**TKT, Transketolase, Chlorocebus sabaeus [A0A0D9RKT4]**

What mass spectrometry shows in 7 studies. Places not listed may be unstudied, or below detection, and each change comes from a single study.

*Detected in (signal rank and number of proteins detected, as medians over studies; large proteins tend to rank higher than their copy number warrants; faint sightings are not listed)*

• Vero E6 cells (Chlorocebus sabaeus with Severe acute respiratory syndrome coronavirus 2)  rank 42 of 2900 (6 studies, 29 to 98)
• Vero E6 cells  rank 82 of 5100 (2 studies, 39 to 130)
• COS-7 cells  rank 360 of 7900 (1 study)